## Bromodomain and WD repeat-containing protein 3 (BRWD3), Homo sapiens [Q6RI45]

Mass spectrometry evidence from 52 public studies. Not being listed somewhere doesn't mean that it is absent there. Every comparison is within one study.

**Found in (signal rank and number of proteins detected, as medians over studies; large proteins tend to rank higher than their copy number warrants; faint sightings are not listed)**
- D283 Med cells | rank 2800 of 9600 (1 study)
- skeletal muscle | rank 2300 of 4900 (2 studies, 1800 to 2800)
- CD4+ T cells | rank 3200 of 7700 (1 study)
- induced pluripotent stem cells | rank 3300 of 7800 (7 studies, 1400 to 6000)
- MAST109 cells | rank 3500 of 8700 (1 study)
- KCNR cells | rank 3700 of 8700 (1 study)
- KBM-7 cells | rank 3600 of 7500 (1 study)
- induced neurons | rank 3500 of 6700 (2 studies, 3200 to 3900)
- Mast97 cells | rank 4100 of 8700 (1 study)
- SH-SY5Y cells | rank 3900 of 7000 (3 studies, 1500 to 4000)
- A549 cells | rank 4600 of 9400 (2 studies, 3000 to 6200)
- HEK293T cells | rank 4500 of 8700 (2 studies, 2200 to 6800)
- iPSC-derived cardiomyocytes | rank 5300 of 11000 (1 study)
- OCI-Ly1 cells | rank 4700 of 7900 (1 study)
- Jurkat cells | rank 4700 of 7700 (1 study)
- NCI-H660 cells | rank 5200 of 9500 (1 study)
- medulloblastoma | rank 4900 of 8200 (1 study)
- medulloblastoma tumor | rank 5000 of 8300 (1 study)
- Flp-In T-REx 293 cells | rank 5100 of 8300 (1 study)
- HAP1 cells | rank 4800 of 7200 (3 studies, 4600 to 5400)
- iPSC-derived neural cells | rank 5100 of 8300 (1 study)
- embryoid bodies | rank 5700 of 9500 (1 study)
- U2OS cells | rank 5300 of 8000 (1 study)
- prostate cancer cells | rank 6600 of 9600 (1 study)

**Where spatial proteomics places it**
- nucleus | NCI-H1975 cells, NCI-H2009 cells, iNeurons
- nucleus, including nucleolus | HCC827 cells
- nucleus, including speckles | NCI-H322 cells

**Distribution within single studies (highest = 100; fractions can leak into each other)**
- HCC70 cells 100, HCC1187 cells 88, SK-BR-3 cells 84, HCC1954 cells 73, down to MCF7 cells 31
- SUM149PT cells 100, HCC1143 cells 99, HCC38 cells 63, HCC1419 cells 61, down to MCF7 cells 40
- REH cells 100, P12-ICHIKAWA cells 79, SEM cells 74, CCRF-CEM cells 74, down to Kasumi-2 cells 31
- induced pluripotent stem cells 100, iPSC-derived endothelial cells 14

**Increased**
- MLN4924 (2 µM, 24 h) vs DMSO [human HEK293T cells]: 3.6x (n=3)
- day 1 vs day 0 of neuronal differentiation [H9 human embryonic stem cells differentiating into induced neurons by NGN2 induction]: 1.5x (n=2)
- day 2 vs day 0 of neuronal differentiation [H9 human embryonic stem cells differentiating into induced neurons by NGN2 induction]: 1.4x (n=2)
- palbociclib (7 days) vs DMSO, in serum-containing medium [human MDA-MB-231 breast cancer cells]: 1.8x (n=2)
- palbociclib (7 days) vs DMSO, serum-free medium for the last 24 h [human MDA-MB-231 breast cancer cells]: 1.4x (n=3)

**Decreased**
- day 120 vs day 0 of differentiation [human cerebral organoids derived from stem cells]: 1.6x (n=4)
- Torin plus CK2 inhibitor vs Torin alone [cultured human cells (FamB set)]: 1.8x (n=4)
- day 60 vs day 5 of maturation, cTnC D65A mutant [human iPSC-derived cardiomyocytes]: quantified only in D65A day 5 (n=3)
- iPSC-derived endothelial cells (day 21) vs undifferentiated iPSCs [human iPSC-derived endothelial cells vs human induced pluripotent stem cells]: 6.6x (n=3)
- day 21 of differentiation vs day 0 iPSCs [human Ff-I01 iPSCs differentiated into hepatocyte-like cells in 2D culture]: 2.6x (n=3)
- day 59 duct-like organoids vs day 13 pancreatic progenitors [pancreatic cells differentiated in vitro from human embryonic stem cell line HUES8]: 1.4x (n=3)

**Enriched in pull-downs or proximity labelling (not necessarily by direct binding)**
- wild-type (0 h) CK1α pull-down vs CK1α knockout [anti-CK1α immunoprecipitates from human cultured cells]: 2.5x (n=4)
- wild-type (2 h) CK1α pull-down vs CK1α knockout [anti-CK1α immunoprecipitates from human cultured cells]: 2.8x (n=4)

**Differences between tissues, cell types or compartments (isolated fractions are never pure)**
- nuclear fraction vs cytoplasmic fraction [Homo sapiens HEK293F cells]: quantified only in nucleus input (n=4)
- HUVECs vs iPSCs [Homo sapiens]: quantified only in iPSC (n=3)
- nucleus vs cytosol [human neural stem cells]: 1.9x higher (n=4)

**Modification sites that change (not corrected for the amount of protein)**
- K1538 acetylation (Q6RI45): MS-275 (3 µM, 24 h) vs untreated [human HAP1 cells]: 2.2x higher (n=3)
- S1466 phosphorylation (Q6RI45): 10% serum (10 min) vs untreated [human BT-474 cells]: 42x lower (n=4)
- S1466 phosphorylation (Q6RI45): 10% serum (10 min) vs untreated [human DLD-1 cells]: 28x lower (n=4)
- S1466 phosphorylation (Q6RI45): 10% serum (10 min) vs untreated [human HaCaT cells]: 5.3x lower (n=4)
- S1579 phosphorylation (Q6RI45): 4 days vs 0 min of differentiation [human pluripotent stem cells differentiating into cerebral organoids]: 1.4x higher (n=4)
- S1579 phosphorylation (Q6RI45): 8 days vs 0 min of differentiation [human pluripotent stem cells differentiating into cerebral organoids]: 1.3x higher (n=4)
- S685 phosphorylation (Q6RI45): 30 min anti-IgM stimulation vs unstimulated, both with DMSO solvent [human BL-2 Burkitt lymphoma cells]: 1.9x higher (n=2)
- S693 phosphorylation (Q6RI45): 30 min anti-IgM stimulation vs unstimulated, both with DMSO solvent [human BL-2 Burkitt lymphoma cells]: 1.8x lower (n=2)
- S702 phosphorylation (Q6RI45): DYRK1B-SFB overexpression (doxycycline, 36 h) vs DYRK1B control line [human RPE1 epithelial cells]: 1.5x higher (n=2)
- S702 and/or S703 phosphorylation (Q6RI45): Humanin (200 nM, 12 h) vs untreated [patient-derived glioblastoma stem-like cells grown in culture]: 2.7x lower (n=3)
- S703 phosphorylation (Q6RI45): kinase-dead DYRK1A(K188R)-SFB vs wild-type DYRK1A-SFB overexpression [human RPE-1 retinal pigment epithelial cells]: 1.3x higher (n=4)